## Proteins in formalin-fixed benign human control tissue from an angiosarcoma study (rows 1–319 of 6399)

Angiosarcomas are rare, aggressive cancers that arise from cells lining blood or lymphatic vessels. To give a non-malignant reference, benign tissue from patients was cut from formalin-fixed, paraffin-embedded blocks. Proteins were extracted after heat-based reversal of the formalin crosslinks and measured by label-free mass spectrometry. The anatomical sites of the control tissues are not specified and are probably mixed.

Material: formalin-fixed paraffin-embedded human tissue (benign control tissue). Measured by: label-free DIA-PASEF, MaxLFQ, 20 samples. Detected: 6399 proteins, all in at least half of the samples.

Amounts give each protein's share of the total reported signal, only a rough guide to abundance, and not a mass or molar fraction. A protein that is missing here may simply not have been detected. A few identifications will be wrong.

Albumin (ALB): 2.9%; Collagen alpha-1(I) chain (COL1A1): 2.1%; Collagen alpha-2(I) chain (COL1A2): 1.9%; Vimentin (VIM): 1.8%; Hemoglobin subunit beta (HBB): 1.5%; Hemoglobin subunit alpha (HBA1): 1.3%; Actin, alpha skeletal muscle (ACTA1): 1.3%; Immunoglobulin heavy constant gamma 1 (IGHG1): 1.1%; Collagen alpha-1(III) chain (COL3A1): 0.95%; Fibrinogen beta chain (FGB): 0.76%; Histone H3-7 (H3-7): 0.74%; Collagen alpha-3(VI) chain (COL6A3): 0.71%; Lumican (LUM): 0.71%.
Haptoglobin (HP): 0.69%; Annexin A2 (ANXA2): 0.68%; Prolargin (PRELP): 0.53%; Collagen alpha-2(VI) chain (COL6A2): 0.53%; Dermatopontin (DPT): 0.52%; Annexin A5 (ANXA5): 0.44%; Histone H2B type 1-K (H2BC12/H2BC5/H2BC4/…): 0.43%; Mimecan (OGN): 0.42%; Collagen alpha-1(VI) chain (COL6A1): 0.42%; Decorin (DCN): 0.41%; Glyceraldehyde-3-phosphate dehydrogenase (GAPDH): 0.38%; Alpha-1-acid glycoprotein 1 (ORM1): 0.37%; Tropomyosin alpha-4 chain (TPM4): 0.37%.
Apolipoprotein A-I (APOA1): 0.37%; Alpha-1-antitrypsin (SERPINA1): 0.36%; Carbonic anhydrase 1 (CA1): 0.36%; Actin, cytoplasmic 1 (ACTB/ACTG1): 0.36%; Fibrinogen alpha chain (FGA): 0.34%; Alpha-1-antichymotrypsin (SERPINA3): 0.34%; Fibrinogen gamma chain (FGG): 0.33%; Prelamin-A/C (LMNA): 0.33%; L-lactate dehydrogenase A chain (LDHA): 0.32%; Transgelin (TAGLN): 0.32%; Immunoglobulin heavy constant alpha 1 (IGHA1): 0.31%; Immunoglobulin kappa constant (IGKC): 0.29%; Filamin-A (FLNA): 0.28%.
14-3-3 protein epsilon (YWHAE): 0.28%; Histone H2A type 2-B (H2AC21): 0.28%; Mast cell carboxypeptidase A (CPA3): 0.27%; Neuroblast differentiation-associated protein AHNAK (AHNAK): 0.27%; Fibronectin (FN1): 0.26%; Serum amyloid P-component (APCS): 0.26%; Myosin-9 (MYH9): 0.25%; Serotransferrin (TF): 0.24%; Myosin regulatory light polypeptide 9 (MYL9): 0.24%; Complement C3 (C3): 0.24%; Fibrillin-1 (FBN1): 0.23%; Elongation factor 1-alpha 2 (EEF1A2): 0.22%; Fatty acid-binding protein, adipocyte (FABP4): 0.22%.
Cathepsin G (CTSG): 0.22%; Hemopexin (HPX): 0.22%; Hemoglobin subunit delta (HBD): 0.21%; Annexin A6 (ANXA6): 0.21%; Keratin, type I cytoskeletal 14 (KRT14): 0.2%; Vitronectin (VTN): 0.19%; Transforming growth factor-beta-induced protein ig-h3 (TGFBI): 0.19%; Calponin-1 (CNN1): 0.19%; Tubulin alpha-1C chain (TUBA1C): 0.19%; Peroxiredoxin-2 (PRDX2): 0.19%; ADP-ribosylation factor 4 (ARF4): 0.19%; Core histone macro-H2A.1 (MACROH2A1): 0.18%; Histone H4 (H4C1): 0.18%.
Gelsolin (GSN): 0.18%; Annexin A1 (ANXA1): 0.18%; Biglycan (BGN): 0.18%; Moesin (MSN): 0.18%; Tubulin beta chain (TUBB): 0.18%; Alpha-enolase (ENO1): 0.18%; Myosin light polypeptide 6 (MYL6): 0.17%; Tropomyosin alpha-1 chain (TPM1): 0.17%; ATP synthase F(1) complex subunit beta, mitochondrial (ATP5F1B): 0.17%; Heterogeneous nuclear ribonucleoprotein A3 (HNRNPA3): 0.17%; Histone H1.0 (H1-0): 0.17%; Microfibril-associated glycoprotein 4 (MFAP4): 0.17%; Histone H2B type 3-B (H2BC26): 0.16%.
Actin, gamma-enteric smooth muscle (ACTG2): 0.16%; Alpha-actinin-4 (ACTN4): 0.16%; Desmin (DES): 0.16%; Profilin-1 (PFN1): 0.16%; Peroxiredoxin-6 (PRDX6): 0.16%; Keratin, type II cytoskeletal 1 (KRT1): 0.16%; Band 3 anion transport protein (SLC4A1): 0.16%; Synaptic vesicle membrane protein VAT-1 homolog (VAT1): 0.15%; ATP synthase F(1) complex subunit alpha, mitochondrial (ATP5F1A): 0.15%; Protein S100-A6 (S100A6): 0.15%; Peptidyl-prolyl cis-trans isomerase B (PPIB): 0.15%; Small ribosomal subunit protein uS4 (RPS9): 0.15%; ADP/ATP translocase 2 (SLC25A5): 0.14%.
Tryptase beta-2 (TPSB2/TPSAB1): 0.14%; EH domain-containing protein 2 (EHD2): 0.14%; Ras-related protein Rap-1A (RAP1A): 0.14%; Cysteine and glycine-rich protein 1 (CSRP1): 0.14%; Immunoglobulin heavy constant gamma 2 (IGHG2): 0.14%; Peroxiredoxin-4 (PRDX4): 0.14%; 14-3-3 protein eta (YWHAH): 0.14%; Peptidyl-prolyl cis-trans isomerase A (PPIA): 0.13%; Protein AMBP (AMBP): 0.13%; Small ribosomal subunit protein uS3 (RPS3): 0.13%; Histone H1.4 (H1-4): 0.13%; Small ribosomal subunit protein eS4, X isoform (RPS4X): 0.13%; Neutrophil defensin 3 (DEFA3): 0.13%.
Protein S100-A4 (S100A4): 0.13%; Putative elongation factor 1-alpha-like 3 (EEF1A1P5): 0.13%; NADH-cytochrome b5 reductase 3 (CYB5R3): 0.13%; Alpha-2-macroglobulin (A2M): 0.13%; Pyruvate kinase PKM (PKM): 0.13%; Reticulon-4 (RTN4): 0.13%; Histone H2A.Z (H2AZ1/H2AZ2): 0.12%; Triosephosphate isomerase (TPI1): 0.12%; GTP-binding nuclear protein Ran (RAN): 0.12%; Guanine nucleotide-binding protein G(i) subunit alpha-2 (GNAI2): 0.12%; Catalase (CAT): 0.12%; Heterogeneous nuclear ribonucleoproteins A2/B1 (HNRNPA2B1): 0.12%; Heat shock cognate 71 kDa protein (HSPA8): 0.12%.
Actin-related protein 2/3 complex subunit 4 (ARPC4): 0.12%; Heat shock protein HSP 90-beta (HSP90AB1): 0.12%; Galectin-1 (LGALS1): 0.12%; Nucleolin (NCL): 0.12%; 14-3-3 protein zeta/delta (YWHAZ): 0.11%; Small ribosomal subunit protein eS1 (RPS3A): 0.11%; Histone H3.3 (H3-3A): 0.11%; Small ribosomal subunit protein eS25 (RPS25): 0.11%; Transgelin-2 (TAGLN2): 0.11%; Elongation factor 2 (EEF2): 0.11%; Heat shock protein HSP 90-alpha (HSP90AA1): 0.11%; Periostin (POSTN): 0.11%; Caveolae-associated protein 1 (CAVIN1): 0.11%.
Protein disulfide-isomerase (P4HB): 0.11%; Small ribosomal subunit protein uS8 (RPS15A): 0.11%; Protein S100-A10 (S100A10): 0.11%; Alpha-actinin-1 (ACTN1): 0.11%; Dihydropyrimidinase-related protein 2 (DPYSL2): 0.11%; Chloride intracellular channel protein 1 (CLIC1): 0.11%; Complement C4-B (C4B): 0.11%; Immunoglobulin heavy constant mu (IGHM): 0.11%; Clathrin heavy chain 1 (CLTC): 0.1%; Myosin regulatory light chain 12B (MYL12B): 0.1%; L-lactate dehydrogenase B chain (LDHB): 0.1%; Immunoglobulin heavy constant gamma 3 (IGHG3): 0.1%; Thy-1 membrane glycoprotein (THY1): 0.1%.
Stomatin (STOM): 0.1%; Coagulation factor XIII A chain (F13A1): 0.1%; Ras-related C3 botulinum toxin substrate 1 (RAC1): 0.1%; Immunoglobulin lambda-like polypeptide 5 (IGLL5): 0.1%; Endoplasmic reticulum chaperone BiP (HSPA5): 0.1%; Heat shock protein beta-1 (HSPB1): 0.1%; Immunoglobulin kappa variable 3-20 (IGKV3-20): 0.1%; Dihydropyrimidinase-related protein 3 (DPYSL3): 0.1%; Phosphoglycerate kinase 1 (PGK1): 0.099%; Vinculin (VCL): 0.099%; Heterogeneous nuclear ribonucleoprotein A1 (HNRNPA1): 0.098%; Small ribosomal subunit protein uS15 (RPS13): 0.097%; Caldesmon (CALD1): 0.097%.
Isocitrate dehydrogenase [NADP], mitochondrial (IDH2): 0.097%; Guanine nucleotide-binding protein G(I)/G(S)/G(T) subunit beta-2 (GNB2): 0.096%; Fibromodulin (FMOD): 0.095%; Cofilin-1 (CFL1): 0.094%; Plasma protease C1 inhibitor (SERPING1): 0.093%; Fructose-bisphosphate aldolase A (ALDOA): 0.093%; Transforming protein RhoA (RHOA): 0.093%; Small ribosomal subunit protein eS7 (RPS7): 0.093%; Glucose-6-phosphate isomerase (GPI): 0.091%; Peroxiredoxin-1 (PRDX1): 0.091%; Transketolase (TKT): 0.091%; Katanin p60 ATPase-containing subunit A-like 2 (KATNAL2): 0.091%; Ras-related protein Rab-5C (RAB5C): 0.091%.
Syntaxin-binding protein 5 (STXBP5): 0.091%; Large ribosomal subunit protein eL13 (RPL13): 0.09%; WD repeat-containing protein 1 (WDR1): 0.09%; Small ribosomal subunit protein RACK1 (RACK1): 0.09%; Annexin A4 (ANXA4): 0.09%; Immunoglobulin kappa variable 3-11 (IGKV3-11): 0.09%; Kininogen-1 (KNG1): 0.09%; Heterogeneous nuclear ribonucleoprotein U (HNRNPU): 0.089%; Heat shock 70 kDa protein 1A (HSPA1A/HSPA1B): 0.089%; Rho GDP-dissociation inhibitor 1 (ARHGDIA): 0.088%; Solute carrier family 25 member 3 (SLC25A3): 0.088%; Large ribosomal subunit protein uL30 (RPL7): 0.088%; Actin-related protein 2/3 complex subunit 1B (ARPC1B): 0.087%.
Actin-related protein 2 (ACTR2): 0.087%; Histone H1.5 (H1-5): 0.086%; Flavin reductase (NADPH) (BLVRB): 0.086%; Small ribosomal subunit protein uS9 (RPS16): 0.086%; Endoplasmin (HSP90B1): 0.086%; Rab GDP dissociation inhibitor beta (GDI2): 0.084%; Fibulin-5 (FBLN5): 0.084%; Large ribosomal subunit protein uL11 (RPL12): 0.084%; CD109 antigen (CD109): 0.083%; Ferritin heavy chain (FTH1): 0.083%; Keratin, type II cytoskeletal 5 (KRT5): 0.083%; Serine/arginine-rich splicing factor 3 (SRSF3): 0.083%; Lysozyme C (LYZ): 0.082%.
Alpha-1-acid glycoprotein 2 (ORM2): 0.082%; Ras-related protein Rab-10 (RAB10): 0.081%; Phosphatidylethanolamine-binding protein 1 (PEBP1): 0.081%; Collagen alpha-1(XIV) chain (COL14A1): 0.081%; Ubiquitin-ribosomal protein eS31 fusion protein (RPS27A): 0.081%; Extracellular superoxide dismutase [Cu-Zn] (SOD3): 0.081%; Amine oxidase [copper-containing] 3 (AOC3): 0.08%; Small ribosomal subunit protein uS13 (RPS18): 0.08%; Caveolae-associated protein 3 (CAVIN3): 0.08%; Ferritin light chain (FTL): 0.08%; Galectin-3 (LGALS3): 0.078%; Fatty acid-binding protein 5 (FABP5): 0.078%; Inter-alpha-trypsin inhibitor heavy chain H2 (ITIH2): 0.077%.
Dolichyl-diphosphooligosaccharide--protein glycosyltransferase 48 kDa subunit (DDOST): 0.077%; Heterogeneous nuclear ribonucleoproteins C1/C2 (HNRNPC): 0.077%; Antithrombin-III (SERPINC1): 0.076%; 10 kDa heat shock protein, mitochondrial (HSPE1): 0.075%; Protein S100-A11 (S100A11): 0.075%; Versican core protein (VCAN): 0.075%; Cathepsin D (CTSD): 0.075%; Cytochrome c oxidase subunit 2 (MT-CO2): 0.074%; Glycogen phosphorylase, brain form (PYGB): 0.074%; Large ribosomal subunit protein uL1 (RPL10A): 0.074%; Heterogeneous nuclear ribonucleoprotein K (HNRNPK): 0.073%; Transitional endoplasmic reticulum ATPase (VCP): 0.073%; Cysteine-rich protein 1 (CRIP1): 0.073%.
Myosin-11 (MYH11): 0.073%; Solute carrier family 2, facilitated glucose transporter member 1 (SLC2A1): 0.073%; Peroxiredoxin-5, mitochondrial (PRDX5): 0.073%; Protein disulfide-isomerase A3 (PDIA3): 0.072%; Talin-1 (TLN1): 0.072%; LIM and SH3 domain protein 1 (LASP1): 0.072%; All-trans-retinol dehydrogenase [NAD(+)] ADH1B (ADH1B): 0.072%; Coronin-1A (CORO1A): 0.071%; Lysosome-associated membrane glycoprotein 2 (LAMP2): 0.071%; Malate dehydrogenase, cytoplasmic (MDH1): 0.071%; Serine/arginine-rich splicing factor 5 (SRSF5): 0.071%; Asporin (ASPN): 0.07%; Immunoglobulin lambda constant 3 (IGLC3): 0.07%.
Tubulin beta-6 chain (TUBB6): 0.07%; Large ribosomal subunit protein uL14 (RPL23): 0.07%; Serpin H1 (SERPINH1): 0.07%; Basement membrane-specific heparan sulfate proteoglycan core protein (HSPG2): 0.07%; C4b-binding protein alpha chain (C4BPA): 0.069%; Carbonic anhydrase 2 (CA2): 0.069%; Heterogeneous nuclear ribonucleoprotein D0 (HNRNPD): 0.069%; 14-3-3 protein beta/alpha (YWHAB): 0.068%; Tubulin beta-4B chain (TUBB4B): 0.067%; Nucleoside diphosphate kinase B (NME2): 0.067%; Glutamate dehydrogenase 1, mitochondrial (GLUD1): 0.067%; Ribonuclease inhibitor (RNH1): 0.066%; ADP-ribosylation factor 3 (ARF3/ARF1): 0.066%.
F-actin-capping protein subunit beta (CAPZB): 0.066%; Tubulin alpha-4A chain (TUBA4A): 0.065%; Spliceosome RNA helicase DDX39B (DDX39B): 0.065%; Plectin (PLEC): 0.065%; Plastin-2 (LCP1): 0.065%; ATP synthase F(1) complex subunit gamma, mitochondrial (ATP5F1C): 0.065%; Collagen alpha-1(V) chain (COL5A1): 0.065%; Small ribosomal subunit protein eS19 (RPS19): 0.065%; Small ribosomal subunit protein uS17 (RPS11): 0.065%; Myosin-10 (MYH10): 0.065%; Glutathione S-transferase P (GSTP1): 0.065%; Ras-related protein Rab-11B (RAB11B): 0.064%; Eukaryotic initiation factor 4A-I (EIF4A1): 0.064%.
Large ribosomal subunit protein uL3 (RPL3): 0.064%; Large ribosomal subunit protein uL29 (RPL35): 0.064%; Beta-2-glycoprotein 1 (APOH): 0.064%; PDZ and LIM domain protein 1 (PDLIM1): 0.064%; Apolipoprotein E (APOE): 0.064%; Heterogeneous nuclear ribonucleoprotein R (HNRNPR): 0.064%; Lysosome-associated membrane glycoprotein 1 (LAMP1): 0.064%; Elongation factor 1-delta (EEF1D): 0.063%; Large ribosomal subunit protein uL24 (RPL26): 0.063%; Serine/arginine-rich splicing factor 2 (SRSF2): 0.062%; Actin-related protein 2/3 complex subunit 3 (ARPC3): 0.061%; Transmembrane emp24 domain-containing protein 10 (TMED10): 0.061%; Aldehyde dehydrogenase, mitochondrial (ALDH2): 0.061%.
Rho GDP-dissociation inhibitor 2 (ARHGDIB): 0.061%; Ras-related protein Rab-7a (RAB7A): 0.061%; Elongation factor Tu, mitochondrial (TUFM): 0.061%; PRA1 family protein 3 (ARL6IP5): 0.06%; Proteasome subunit alpha type-4 (PSMA4): 0.06%; Large ribosomal subunit protein uL2 (RPL8): 0.06%; Aldo-keto reductase family 1 member C3 (AKR1C3): 0.06%; Vitamin D-binding protein (GC): 0.059%; Actin-related protein 3 (ACTR3): 0.059%; Clusterin (CLU): 0.059%; Large ribosomal subunit protein eL27 (RPL27): 0.059%; Complement factor B (CFB): 0.059%; Chymase (CMA1): 0.059%.
Fibulin-1 (FBLN1): 0.058%; Fibulin-2 (FBLN2): 0.058%; Dolichyl-diphosphooligosaccharide--protein glycosyltransferase subunit 2 (RPN2): 0.058%; Actin-related protein 2/3 complex subunit 2 (ARPC2): 0.058%; Protein S100-A8 (S100A8): 0.058%; Small ribosomal subunit protein uS11 (RPS14): 0.057%; Thrombospondin-1 (THBS1): 0.057%; X-ray repair cross-complementing protein 6 (XRCC6): 0.057%; High mobility group protein B1 (HMGB1): 0.057%; Adenylyl cyclase-associated protein 1 (CAP1): 0.057%; Neutral alpha-glucosidase AB (GANAB): 0.057%; Lactotransferrin (LTF): 0.057%; Serine protease HTRA1 (HTRA1): 0.057%.
Large ribosomal subunit protein uL4 (RPL4): 0.057%; Complement C1q subcomponent subunit C (C1QC): 0.057%; Elongation factor 1-gamma (EEF1G): 0.057%; Small ribosomal subunit protein uS5 (RPS2): 0.057%; Destrin (DSTN): 0.056%; Cell division control protein 42 homolog (CDC42): 0.056%; Adenosylhomocysteinase (AHCY): 0.056%; Calpain-1 catalytic subunit (CAPN1): 0.056%; Heterochromatin protein 1-binding protein 3 (HP1BP3): 0.056%; Transmembrane glycoprotein NMB (GPNMB): 0.056%; Prohibitin-2 (PHB2): 0.056%; Actin-related protein 2/3 complex subunit 5 (ARPC5): 0.055%; Large ribosomal subunit protein eL21 (RPL21): 0.055%.
Methanethiol oxidase (SELENBP1): 0.055%; Keratin, type I cytoskeletal 9 (KRT9): 0.055%; Calmodulin-1 (CALM1/CALM2/CALM3): 0.055%; Nicotinamide N-methyltransferase (NNMT): 0.055%; Unconventional myosin-Ic (MYO1C): 0.055%; AP-2 complex subunit sigma (AP2S1): 0.054%; Keratin, type I cytoskeletal 10 (KRT10): 0.054%.

Collagens (types I, III and VI) and matrix proteins such as the small proteoglycans lumican, decorin, prolargin and mimecan, and dermatopontin, rank high, which fits connective tissue stroma. Blood proteins, including albumin, haemoglobins, fibrinogens and immunoglobulins, are also prominent because the tissue was not perfused. Skeletal muscle actin and mast cell carboxypeptidase A suggest that some samples contain muscle and mast cells.